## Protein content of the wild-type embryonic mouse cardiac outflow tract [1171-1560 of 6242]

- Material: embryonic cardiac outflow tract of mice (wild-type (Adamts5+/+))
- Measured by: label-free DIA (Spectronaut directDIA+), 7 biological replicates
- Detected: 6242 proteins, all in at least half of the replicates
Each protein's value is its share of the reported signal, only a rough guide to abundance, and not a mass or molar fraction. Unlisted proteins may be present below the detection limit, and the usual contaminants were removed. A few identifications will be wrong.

| gene name | description | share (%) |
| --- | --- | --- |
| Uso1 | General vesicular transport factor p115 | 0.013 |
| Adprhl1 | Inactive ADP-ribosyltransferase ARH2 | 0.013 |
| Actr1a | Alpha-centractin | 0.013 |
| Rcn2 | Reticulocalbin-2 | 0.013 |
| Vwa5a | von Willebrand factor A domain-containing protein 5A | 0.013 |
| Sccpdh | Saccharopine dehydrogenase-like oxidoreductase | 0.013 |
| Fkbp2 | Peptidyl-prolyl cis-trans isomerase FKBP2 | 0.013 |
| Kpna2 | Importin subunit alpha-1 | 0.013 |
| Ank3 | Ankyrin-3 | 0.013 |
| Lims1 | LIM and senescent cell antigen-like-containing domain protein 1 | 0.013 |
| U2af1 | Splicing factor U2AF 35 kDa subunit | 0.013 |
| Tmem167a | Protein kish-A | 0.012 |
| Msrb3 | Methionine-R-sulfoxide reductase B3, mitochondrial | 0.012 |
| Stoml2 | Stomatin-like protein 2, mitochondrial | 0.012 |
| Plod1 | Procollagen-lysine,2-oxoglutarate 5-dioxygenase 1 | 0.012 |
| Blvrb | Flavin reductase (NADPH) | 0.012 |
| Bclaf1 | Bcl-2-associated transcription factor 1 | 0.012 |
| Capn6 | Calpain-6 | 0.012 |
| Pfdn2 | Prefoldin subunit 2 | 0.012 |
| Dhrs4 | Dehydrogenase/reductase SDR family member 4 | 0.012 |
| Grsf1 | G-rich sequence factor 1 | 0.012 |
| Ssr4 | Translocon-associated protein subunit delta | 0.012 |
| Lrrc40 | Leucine-rich repeat-containing protein 40 | 0.012 |
| Cox7a1 | Cytochrome c oxidase subunit 7A1, mitochondrial | 0.012 |
| Sod2 | Superoxide dismutase [Mn], mitochondrial | 0.012 |
| Nomo1 | BOS complex subunit NOMO1 | 0.012 |
| Sf3b6 | Splicing factor 3B subunit 6 | 0.012 |
| Slc44a2 | Choline transporter-like protein 2 | 0.012 |
| Stt3b | Dolichyl-diphosphooligosaccharide--protein glycosyltransferase subunit STT3B | 0.012 |
| Msi2 | RNA-binding protein Musashi homolog 2 | 0.012 |
| Hdgfl2 | Hepatoma-derived growth factor-related protein 2 | 0.012 |
| Eif3k | Eukaryotic translation initiation factor 3 subunit K | 0.012 |
| Wdr82 | WD repeat-containing protein 82 | 0.012 |
| RO60 | RNA-binding protein Ro60 | 0.012 |
| Eif2a | Eukaryotic translation initiation factor 2A | 0.012 |
| Rab1b | Ras-related protein Rab-1B | 0.012 |
| Gcn1 | Stalled ribosome sensor GCN1 | 0.012 |
| Armt1 | Damage-control phosphatase ARMT1 | 0.012 |
| Pfdn1 | Prefoldin subunit 1 | 0.012 |
| Glg1 | Golgi apparatus protein 1 | 0.012 |
| Rab10 | Ras-related protein Rab-10 | 0.012 |
| Tns3 | Tensin-3 | 0.012 |
| Vapb | Vesicle-associated membrane protein-associated protein B | 0.012 |
| Spr | Sepiapterin reductase | 0.012 |
| Impa2 | Inositol monophosphatase 2 | 0.012 |
| Apobec2 | C->U-editing enzyme APOBEC-2 | 0.012 |
| Atl3 | Atlastin-3 | 0.012 |
| Afg3l2 | Mitochondrial inner membrane m-AAA protease component AFG3L2 | 0.012 |
| Cbx5 | Chromobox protein homolog 5 | 0.012 |
| Ubxn1 | UBX domain-containing protein 1 | 0.012 |
| Romo1 | Reactive oxygen species modulator 1 | 0.012 |
| Dbnl | Drebrin-like protein | 0.012 |
| Akr7a2 | Aflatoxin B1 aldehyde reductase member 2 | 0.012 |
| Thbs1 | Thrombospondin-1 | 0.012 |
| Ppil1 | Peptidyl-prolyl cis-trans isomerase-like 1 | 0.012 |
| Psip1 | PC4 and SFRS1-interacting protein | 0.012 |
| Trmt112 | Multifunctional methyltransferase subunit TRM112-like protein | 0.012 |
| Drg2 | Developmentally-regulated GTP-binding protein 2 | 0.012 |
| Snx12 | Sorting nexin-12 | 0.012 |
| Osbpl1a | Oxysterol-binding protein-related protein 1 | 0.012 |
| Mtdh | Protein LYRIC | 0.012 |
| Farsa | Phenylalanine--tRNA ligase alpha subunit | 0.012 |
| Sf3a3 | Splicing factor 3A subunit 3 | 0.012 |
| Sumo1 | Small ubiquitin-related modifier 1 | 0.012 |
| Lars1 | Leucine--tRNA ligase, cytoplasmic | 0.012 |
| Sh3glb1 | Endophilin-B1 | 0.012 |
| Ndufa7 | NADH dehydrogenase [ubiquinone] 1 alpha subcomplex subunit 7 | 0.012 |
| Dazap1 | DAZ-associated protein 1 | 0.012 |
| Lmod2 | Leiomodin-2 | 0.012 |
| Myadm | Myeloid-associated differentiation marker | 0.012 |
| Grb2 | Growth factor receptor-bound protein 2 | 0.012 |
| Crtap | Cartilage-associated protein | 0.012 |
| Vma21 | Vacuolar ATPase assembly integral membrane protein Vma21 | 0.012 |
| Bnip3 | BCL2/adenovirus E1B 19 kDa protein-interacting protein 3 | 0.012 |
| Znf207 | BUB3-interacting and GLEBS motif-containing protein ZNF207 | 0.012 |
| Ubfd1 | Ubiquitin domain-containing protein UBFD1 | 0.012 |
| Pdhx | Pyruvate dehydrogenase protein X component, mitochondrial | 0.012 |
| Prpf40a | Pre-mRNA-processing factor 40 homolog A | 0.012 |
| Snrpc | U1 small nuclear ribonucleoprotein C | 0.012 |
| Eif4ebp1 | Eukaryotic translation initiation factor 4E-binding protein 1 | 0.012 |
| Sfxn3 | Sideroflexin-3 | 0.012 |
| Hmga1 | High mobility group protein HMG-I/HMG-Y | 0.012 |
| Atad1 | Outer mitochondrial transmembrane helix translocase | 0.012 |
| Ap1m1 | AP-1 complex subunit mu-1 | 0.012 |
| Jpt2 | Jupiter microtubule associated homolog 2 | 0.011 |
| Cav1 | Caveolin-1 | 0.011 |
| Pspc1 | Paraspeckle component 1 | 0.011 |
| Pdk3 | [Pyruvate dehydrogenase (acetyl-transferring)] kinase isozyme 3, mitochondrial | 0.011 |
| Dnajb11 | DnaJ homolog subfamily B member 11 | 0.011 |
| Usp9x | Ubiquitin carboxyl-terminal hydrolase 9X | 0.011 |
| Aldh7a1 | Alpha-aminoadipic semialdehyde dehydrogenase | 0.011 |
| Pin1 | Peptidyl-prolyl cis-trans isomerase NIMA-interacting 1 | 0.011 |
| Mthfd1l | Monofunctional C1-tetrahydrofolate synthase, mitochondrial | 0.011 |
| Ncstn | Nicastrin | 0.011 |
| Eif3h | Eukaryotic translation initiation factor 3 subunit H | 0.011 |
| Emc1 | ER membrane protein complex subunit 1 | 0.011 |
| Gnai3 | Guanine nucleotide-binding protein G(i) subunit alpha-3 | 0.011 |
| Sec23ip | SEC23-interacting protein | 0.011 |
| Gpx4 | Phospholipid hydroperoxide glutathione peroxidase GPX4 | 0.011 |
| Mdp1 | Magnesium-dependent phosphatase 1 | 0.011 |
| Acat2 | Acetyl-CoA acetyltransferase, cytosolic | 0.011 |
| Ndufb9 | NADH dehydrogenase [ubiquinone] 1 beta subcomplex subunit 9 | 0.011 |
| Ptpn14 | Tyrosine-protein phosphatase non-receptor type 14 | 0.011 |
| Mest | Mesoderm-specific transcript protein | 0.011 |
| Atp6v1a | V-type proton ATPase catalytic subunit A | 0.011 |
| Mdk | Midkine | 0.011 |
| Cpt2 | Carnitine O-palmitoyltransferase 2, mitochondrial | 0.011 |
| Emd | Emerin | 0.011 |
| Praf2 | PRA1 family protein 2 | 0.011 |
| Gtpbp1 | GTP-binding protein 1 | 0.011 |
| Thop1 | Thimet oligopeptidase | 0.011 |
| Bag6 | Large proline-rich protein BAG6 | 0.011 |
| G3bp2 | Ras GTPase-activating protein-binding protein 2 | 0.011 |
| Usp7 | Ubiquitin carboxyl-terminal hydrolase 7 | 0.011 |
| Pitrm1 | Presequence protease, mitochondrial | 0.011 |
| Purb | Transcriptional regulator protein Pur-beta | 0.011 |
| Ca3 | Carbonic anhydrase 3 | 0.011 |
| Cdc5l | Cell division cycle 5-like protein | 0.011 |
| Adsl | Adenylosuccinate lyase | 0.011 |
| Plod3 | Multifunctional procollagen lysine hydroxylase and glycosyltransferase LH3 | 0.011 |
| Chtop | Chromatin target of PRMT1 protein | 0.011 |
| Ttll12 | Tubulin--tyrosine ligase-like protein 12 | 0.011 |
| Gsto1 | Glutathione S-transferase omega-1 | 0.011 |
| Smyd1 | Histone-lysine N-methyltransferase Smyd1 | 0.011 |
| Rab5a | Ras-related protein Rab-5A | 0.011 |
| Ifitm2 | Interferon-induced transmembrane protein 2 | 0.011 |
| Lsm6 | U6 snRNA-associated Sm-like protein LSm6 | 0.011 |
| mt-Nd2 | NADH-ubiquinone oxidoreductase chain 2 | 0.011 |
| Psme3 | Proteasome activator complex subunit 3 | 0.011 |
| Btf3 | Transcription factor BTF3 | 0.011 |
| Aldh6a1 | Methylmalonate-semialdehyde/malonate-semialdehyde dehydrogenase [acylating], mitochondrial | 0.011 |
| Sh3bgrl3 | SH3 domain-binding glutamic acid-rich-like protein 3 | 0.011 |
| Aldh5a1 | Succinate-semialdehyde dehydrogenase, mitochondrial | 0.011 |
| Acin1 | Apoptotic chromatin condensation inducer in the nucleus | 0.011 |
| Stub1 | E3 ubiquitin-protein ligase CHIP | 0.011 |
| Pycr2 | Pyrroline-5-carboxylate reductase 2 | 0.011 |
| Eps15l1 | Epidermal growth factor receptor substrate 15-like 1 | 0.011 |
| Vps29 | Vacuolar protein sorting-associated protein 29 | 0.011 |
| Tcea1 | Transcription elongation factor A protein 1 | 0.011 |
| Nfib | Nuclear factor 1 B-type | 0.011 |
| Bpnt2 | Golgi-resident adenosine 3',5'-bisphosphate 3'-phosphatase | 0.011 |
| Mars1 | Methionine--tRNA ligase, cytoplasmic | 0.011 |
| Arfgap2 | ADP-ribosylation factor GTPase-activating protein 2 | 0.011 |
| Ssr3 | Translocon-associated protein subunit gamma | 0.011 |
| Fkbp8 | Peptidyl-prolyl cis-trans isomerase FKBP8 | 0.011 |
| Sart3 | Spliceosome associated factor 3, U4/U6 recycling protein | 0.011 |
| Sacm1l | Phosphatidylinositol-3-phosphatase SAC1 | 0.011 |
| Actg1 | Actin, cytoplasmic 2 | 0.011 |
| Abcf1 | ATP-binding cassette sub-family F member 1 | 0.011 |
| Naa15 | N-alpha-acetyltransferase 15, NatA auxiliary subunit | 0.011 |
| Ntan1 | Protein N-terminal asparagine amidohydrolase | 0.011 |
| Cope | Coatomer subunit epsilon | 0.011 |
| Tns1 | Tensin-1 | 0.011 |
| Apeh | Acylamino-acid-releasing enzyme | 0.011 |
| Bgn | Biglycan | 0.011 |
| Mpdu1 | Mannose-P-dolichol utilization defect 1 protein | 0.011 |
| Ctbp1 | C-terminal-binding protein 1 | 0.011 |
| Cachd1 | VWFA and cache domain-containing protein 1 | 0.011 |
| Cxadr | Coxsackievirus and adenovirus receptor homolog | 0.011 |
| Map1s | Microtubule-associated protein 1S | 0.011 |
| Ndufb3 | NADH dehydrogenase [ubiquinone] 1 beta subcomplex subunit 3 | 0.011 |
| Cast | Calpastatin | 0.011 |
| Ndufb11 | NADH dehydrogenase [ubiquinone] 1 beta subcomplex subunit 11, mitochondrial | 0.011 |
| Tsg101 | Tumor susceptibility gene 101 protein | 0.011 |
| Picalm | Phosphatidylinositol-binding clathrin assembly protein | 0.011 |
| Hm13 | Signal peptide peptidase | 0.011 |
| Drg1 | Developmentally-regulated GTP-binding protein 1 | 0.011 |
| Baz1b | Tyrosine-protein kinase BAZ1B | 0.011 |
| Emc2 | ER membrane protein complex subunit 2 | 0.011 |
| Eif4g2 | Eukaryotic translation initiation factor 4 gamma 2 | 0.011 |
| Prpf3 | U4/U6 small nuclear ribonucleoprotein Prp3 | 0.011 |
| Top2a | DNA topoisomerase 2-alpha | 0.011 |
| Tcerg1 | Transcription elongation regulator 1 | 0.011 |
| Ktn1 | Kinectin | 0.011 |
| Tars1 | Threonine--tRNA ligase 1, cytoplasmic | 0.011 |
| Ppp2ca | Serine/threonine-protein phosphatase 2A catalytic subunit alpha isoform | 0.011 |
| Pgp | Glycerol-3-phosphate phosphatase | 0.011 |
| Rap1b | Ras-related protein Rap-1b | 0.011 |
| Ddx3x | ATP-dependent RNA helicase DDX3X | 0.011 |
| Igsf8 | Immunoglobulin superfamily member 8 | 0.011 |
| Mb | Myoglobin | 0.011 |
| Ranbp2 | E3 SUMO-protein ligase RanBP2 | 0.011 |
| Clpp | ATP-dependent Clp protease proteolytic subunit, mitochondrial | 0.011 |
| Gbe1 | 1,4-alpha-glucan-branching enzyme | 0.011 |
| Hmgcs2 | Hydroxymethylglutaryl-CoA synthase, mitochondrial | 0.011 |
| Popdc1 | Popeye domain-containing protein 1 | 0.01 |
| Ostc | Oligosaccharyltransferase complex subunit OSTC | 0.01 |
| Smc4 | Structural maintenance of chromosomes protein 4 | 0.01 |
| Scfd1 | Sec1 family domain-containing protein 1 | 0.01 |
| Gng5 | Guanine nucleotide-binding protein G(I)/G(S)/G(O) subunit gamma-5 | 0.01 |
| Stau1 | Double-stranded RNA-binding protein Staufen homolog 1 | 0.01 |
| Dnmt3a | DNA (cytosine-5)-methyltransferase 3A | 0.01 |
| Ddx39a | ATP-dependent RNA helicase DDX39A | 0.01 |
| Mydgf | Myeloid-derived growth factor | 0.01 |
| Ufd1 | Ubiquitin recognition factor in ER-associated degradation protein 1 | 0.01 |
| Itga1 | Integrin alpha-1 | 0.01 |
| Esyt1 | Extended synaptotagmin-1 | 0.01 |
| Col3a1 | Collagen alpha-1(III) chain | 0.01 |
| Pmpcb | Mitochondrial-processing peptidase subunit beta | 0.01 |
| Luc7l3 | Luc7-like protein 3 | 0.01 |
| Macroh2a2 | Core histone macro-H2A.2 | 0.01 |
| Hprt1 | Hypoxanthine-guanine phosphoribosyltransferase | 0.01 |
| Glrx | Glutaredoxin-1 | 0.01 |
| Lum | Lumican | 0.01 |
| Eml4 | Echinoderm microtubule-associated protein-like 4 | 0.01 |
| Hip1 | Huntingtin-interacting protein 1 | 0.01 |
| Serpinb6 | Serpin B6 | 0.01 |
| Ppp1cc | Serine/threonine-protein phosphatase PP1-gamma catalytic subunit | 0.01 |
| Gng12 | Guanine nucleotide-binding protein G(I)/G(S)/G(O) subunit gamma-12 | 0.01 |
| Prpf6 | Pre-mRNA-processing factor 6 | 0.01 |
| Dnaja1 | DnaJ homolog subfamily A member 1 | 0.01 |
| Ociad1 | OCIA domain-containing protein 1 | 0.01 |
| Lsm4 | U6 snRNA-associated Sm-like protein LSm4 | 0.01 |
| Niban2 | Protein Niban 2 | 0.01 |
| Emc3 | ER membrane protein complex subunit 3 | 0.01 |
| Tial1 | Nucleolysin TIAR | 0.01 |
| Sf1 | Splicing factor 1 | 0.01 |
| Prps1 | Ribose-phosphate pyrophosphokinase 1 | 0.01 |
| Ap1b1 | AP-1 complex subunit beta-1 | 0.01 |
| Arpc5l | Actin-related protein 2/3 complex subunit 5-like protein | 0.01 |
| Rhoa | Transforming protein RhoA | 0.01 |
| Nup98 | Nuclear pore complex protein Nup98-Nup96 | 0.01 |
| Tmem165 | Putative divalent cation/proton antiporter TMEM165 | 0.01 |
| Tomm70 | Mitochondrial import receptor subunit TOM70 | 0.01 |
| Tmco1 | Calcium load-activated calcium channel | 0.01 |
| Csnk2a1 | Casein kinase II subunit alpha | 0.01 |
| Dnajc3 | DnaJ homolog subfamily C member 3 | 0.01 |
| Atxn2l | Ataxin-2-like protein | 0.01 |
| Hnrnph2 | Heterogeneous nuclear ribonucleoprotein H2 | 0.01 |
| Nudcd2 | NudC domain-containing protein 2 | 0.01 |
| Ubqln2 | Ubiquilin-2 | 0.01 |
| Rcc1 | Regulator of chromosome condensation | 0.01 |
| Bri3bp | BRI3-binding protein | 0.01 |
| Cnot2 | CCR4-NOT transcription complex subunit 2 | 0.01 |
| Bax | Apoptosis regulator BAX | 0.01 |
| Mrpl9 | Large ribosomal subunit protein bL9m | 0.01 |
| Impdh1 | Inosine-5'-monophosphate dehydrogenase 1 | 0.01 |
| Cdc37 | Hsp90 co-chaperone Cdc37 | 0.01 |
| Ppp2r2a | Serine/threonine-protein phosphatase 2A 55 kDa regulatory subunit B alpha isoform | 0.01 |
| Nit2 | Omega-amidase NIT2 | 0.01 |
| Jph2 | Junctophilin-2 | 0.01 |
| Faf2 | FAS-associated factor 2 | 0.01 |
| Nudt3 | Diphosphoinositol polyphosphate phosphohydrolase 1 | 0.0099 |
| Herc2 | E3 ubiquitin-protein ligase HERC2 | 0.0099 |
| Abce1 | ATP-binding cassette sub-family E member 1 | 0.0099 |
| Slc12a7 | Solute carrier family 12 member 7 | 0.0099 |
| Uba5 | Ubiquitin-like modifier-activating enzyme 5 | 0.0099 |
| Lrrc47 | Leucine-rich repeat-containing protein 47 | 0.0099 |
| Agk | Acylglycerol kinase, mitochondrial | 0.0099 |
| Dync1li1 | Cytoplasmic dynein 1 light intermediate chain 1 | 0.0098 |
| Chordc1 | Cysteine and histidine-rich domain-containing protein 1 | 0.0098 |
| Plaa | Phospholipase A-2-activating protein | 0.0098 |
| Ptbp3 | Polypyrimidine tract-binding protein 3 | 0.0098 |
| Ndufb8 | NADH dehydrogenase [ubiquinone] 1 beta subcomplex subunit 8, mitochondrial | 0.0098 |
| Pfn2 | Profilin-2 | 0.0098 |
| Usp28 | Ubiquitin carboxyl-terminal hydrolase 28 | 0.0098 |
| Rras | Ras-related protein R-Ras | 0.0098 |
| Qdpr | Dihydropteridine reductase | 0.0098 |
| Ogt | UDP-N-acetylglucosamine--peptide N-acetylglucosaminyltransferase 110 kDa subunit | 0.0098 |
| Smc3 | Structural maintenance of chromosomes protein 3 | 0.0098 |
| Ipo9 | Importin-9 | 0.0098 |
| Mtx1 | Metaxin-1 | 0.0097 |
| Srsf4 | Serine/arginine-rich splicing factor 4 | 0.0097 |
| Nckap1 | Nck-associated protein 1 | 0.0097 |
| Pdia5 | Protein disulfide-isomerase A5 | 0.0097 |
| Eml2 | Echinoderm microtubule-associated protein-like 2 | 0.0097 |
| Itgav | Integrin alpha-V | 0.0097 |
| Ankzf1 | tRNA endonuclease ANKZF1 | 0.0097 |
| Capns1 | Calpain small subunit 1 | 0.0097 |
| Lxn | Latexin | 0.0097 |
| Gatd3 | Glutamine amidotransferase-like class 1 domain-containing protein 3, mitochondrial | 0.0097 |
| Hmgn2 | Non-histone chromosomal protein HMG-17 | 0.0097 |
| Nrdc | Nardilysin | 0.0097 |
| Bcap31 | B-cell receptor-associated protein 31 | 0.0097 |
| Cops2 | COP9 signalosome complex subunit 2 | 0.0096 |
| Hsph1 | Heat shock protein 105 kDa | 0.0096 |
| Capg | Macrophage-capping protein | 0.0096 |
| Cpox | Oxygen-dependent coproporphyrinogen-III oxidase, mitochondrial | 0.0096 |
| Nup155 | Nuclear pore complex protein Nup155 | 0.0096 |
| Ehd2 | EH domain-containing protein 2 | 0.0096 |
| Eif4a2 | Eukaryotic initiation factor 4A-II | 0.0096 |
| Gnao1 | Guanine nucleotide-binding protein G(o) subunit alpha | 0.0096 |
| Pdxp | Chronophin | 0.0096 |
| Sh3gl1 | Endophilin-A2 | 0.0096 |
| Ccar1 | Cell division cycle and apoptosis regulator protein 1 | 0.0096 |
| Svil | Supervillin | 0.0096 |
| Mesd | LRP chaperone MESD | 0.0096 |
| Psmd7 | 26S proteasome non-ATPase regulatory subunit 7 | 0.0095 |
| Eef2k | Eukaryotic elongation factor 2 kinase | 0.0095 |
| Hspbp1 | Hsp70-binding protein 1 | 0.0095 |
| Smarca5 | SWI/SNF-related matrix-associated actin-dependent regulator of chromatin subfamily A member 5 | 0.0095 |
| Vbp1 | Prefoldin subunit 3 | 0.0095 |
| Zmym2 | Zinc finger MYM-type protein 2 | 0.0095 |
| Mtch2 | Mitochondrial carrier homolog 2 | 0.0095 |
| Bag2 | BAG family molecular chaperone regulator 2 | 0.0095 |
| Srp9 | Signal recognition particle 9 kDa protein | 0.0095 |
| Prrc2c | Protein PRRC2C | 0.0095 |
| Cyp51a1 | Lanosterol 14-alpha demethylase | 0.0094 |
| Zfand1 | AN1-type zinc finger protein 1 | 0.0094 |
| Srbd1 | S1 RNA-binding domain-containing protein 1 | 0.0094 |
| Dnajc9 | DnaJ homolog subfamily C member 9 | 0.0094 |
| Fstl1 | Follistatin-related protein 1 | 0.0094 |
| Acaa1a | 3-ketoacyl-CoA thiolase A, peroxisomal | 0.0094 |
| Smarcb1 | SWI/SNF-related matrix-associated actin-dependent regulator of chromatin subfamily B member 1 | 0.0094 |
| Ddx42 | ATP-dependent RNA helicase DDX42 | 0.0094 |
| Galnt2 | Polypeptide N-acetylgalactosaminyltransferase 2 | 0.0094 |
| Apmap | Adipocyte plasma membrane-associated protein | 0.0094 |
| Hspa4l | Heat shock 70 kDa protein 4L | 0.0094 |
| Ndufv3 | NADH dehydrogenase [ubiquinone] flavoprotein 3, mitochondrial | 0.0094 |
| Hccs | Holocytochrome c-type synthase | 0.0093 |
| Pcyox1l | Prenylcysteine oxidase 1-like | 0.0093 |
| Stx12 | Syntaxin-12 | 0.0093 |
| Lsm7 | U6 snRNA-associated Sm-like protein LSm7 | 0.0093 |
| Nmral1 | NmrA-like family domain-containing protein 1 | 0.0093 |
| Atp6v0a1 | V-type proton ATPase 116 kDa subunit a 1 | 0.0093 |
| Dpy30 | Protein dpy-30 homolog | 0.0093 |
| Arhgef2 | Rho guanine nucleotide exchange factor 2 | 0.0093 |
| Coa3 | Cytochrome c oxidase assembly factor 3 homolog, mitochondrial | 0.0093 |
| Eif3m | Eukaryotic translation initiation factor 3 subunit M | 0.0093 |
| Nipsnap1 | Protein NipSnap homolog 1 | 0.0093 |
| Nop58 | Nucleolar protein 58 | 0.0093 |
| Rrad | GTP-binding protein RAD | 0.0093 |
| Prxl2a | Peroxiredoxin-like 2A | 0.0093 |
| Fga | Fibrinogen alpha chain | 0.0092 |
| Gys1 | Glycogen [starch] synthase, muscle | 0.0092 |
| Rad21 | Double-strand-break repair protein rad21 homolog | 0.0092 |
| Ap3b1 | AP-3 complex subunit beta-1 | 0.0092 |
| Hmga2 | High mobility group protein HMGI-C | 0.0092 |
| Ubl4a | Ubiquitin-like protein 4A | 0.0092 |
| Pfdn5 | Prefoldin subunit 5 | 0.0092 |
| Spon1 | Spondin-1 | 0.0092 |
| Urod | Uroporphyrinogen decarboxylase | 0.0092 |
| Gpx3 | Glutathione peroxidase 3 | 0.0092 |
| Cops6 | COP9 signalosome complex subunit 6 | 0.0092 |
| Crkl | Crk-like protein | 0.0092 |
| Cdc16 | Cell division cycle protein 16 homolog | 0.0092 |
| Rfc2 | Replication factor C subunit 2 | 0.0092 |
| Pbk | Lymphokine-activated killer T-cell-originated protein kinase | 0.0091 |
| Ech1 | Delta(3,5)-Delta(2,4)-dienoyl-CoA isomerase, mitochondrial | 0.0091 |
| Smarcc2 | SWI/SNF complex subunit SMARCC2 | 0.0091 |
| Limd2 | LIM domain-containing protein 2 | 0.0091 |
| Dnmt1 | DNA (cytosine-5)-methyltransferase 1 | 0.0091 |
| Rprd1b | Regulation of nuclear pre-mRNA domain-containing protein 1B | 0.0091 |
| Col12a1 | Collagen alpha-1(XII) chain | 0.0091 |
| Edc4 | Enhancer of mRNA-decapping protein 4 | 0.0091 |
| Sap18 | Histone deacetylase complex subunit SAP18 | 0.0091 |
| Usp47 | Ubiquitin carboxyl-terminal hydrolase 47 | 0.0091 |
| Cox19 | Cytochrome c oxidase assembly protein COX19 | 0.009 |
| Rgs6 | Regulator of G-protein signaling 6 | 0.009 |
| Twf1 | Twinfilin-1 | 0.009 |
| Faf1 | FAS-associated factor 1 | 0.009 |
| Ndufb6 | NADH dehydrogenase [ubiquinone] 1 beta subcomplex subunit 6 | 0.009 |
| Sod1 | Superoxide dismutase [Cu-Zn] | 0.009 |
| Hat1 | Histone acetyltransferase type B catalytic subunit | 0.009 |
| Grn | Progranulin | 0.009 |
| Rsl1d1 | Ribosomal L1 domain-containing protein 1 | 0.009 |
| Ppp1cb | Serine/threonine-protein phosphatase PP1-beta catalytic subunit | 0.009 |
| Cd36 | Platelet glycoprotein 4 | 0.009 |
| Adprh | ADP-ribosylhydrolase ARH1 | 0.009 |
| Nolc1 | Nucleolar and coiled-body phosphoprotein 1 | 0.009 |
| Slc3a2 | Amino acid transporter heavy chain SLC3A2 | 0.009 |
| Lsm8 | U6 snRNA-associated Sm-like protein LSm8 | 0.009 |
| Alcam | CD166 antigen | 0.0089 |
| Farp1 | FERM, ARHGEF and pleckstrin domain-containing protein 1 | 0.0089 |
| Rbbp7 | Histone-binding protein RBBP7 | 0.0089 |
| Ufc1 | Ubiquitin-fold modifier-conjugating enzyme 1 | 0.0089 |
| Asah1 | Acid ceramidase | 0.0089 |
| Sephs1 | Selenide, water dikinase 1 | 0.0089 |
| Cnot1 | CCR4-NOT transcription complex subunit 1 | 0.0089 |
| Atp2b1 | Plasma membrane calcium-transporting ATPase 1 | 0.0089 |
| RTRAF | RNA transcription, translation and transport factor protein | 0.0089 |
| Cd34 | Hematopoietic progenitor cell antigen CD34 | 0.0089 |
| Atraid | All-trans retinoic acid-induced differentiation factor | 0.0089 |
| Phf5a | PHD finger-like domain-containing protein 5A | 0.0089 |
| Acad8 | Isobutyryl-CoA dehydrogenase, mitochondrial | 0.0089 |
| Wbp2 | WW domain-binding protein 2 | 0.0089 |
| Tmx2 | Thioredoxin-related transmembrane protein 2 | 0.0088 |
| Mtpn | Myotrophin | 0.0088 |
| Fam98b | Protein FAM98B | 0.0088 |
| Cyb5b | Cytochrome b5 type B | 0.0088 |
| Synpo | Synaptopodin | 0.0088 |
| Anapc4 | Anaphase-promoting complex subunit 4 | 0.0088 |
| Hibadh | 3-hydroxyisobutyrate dehydrogenase, mitochondrial | 0.0088 |
| Carm1 | Histone-arginine methyltransferase CARM1 | 0.0088 |
| Cd44 | CD44 antigen | 0.0088 |
| Uchl3 | Ubiquitin carboxyl-terminal hydrolase isozyme L3 | 0.0088 |
| Psme2 | Proteasome activator complex subunit 2 | 0.0088 |
| Lsm12 | Protein LSM12 | 0.0088 |
| Macf1 | Microtubule-actin cross-linking factor 1, isoforms 1/2/3/4 | 0.0088 |
| Cat | Catalase | 0.0087 |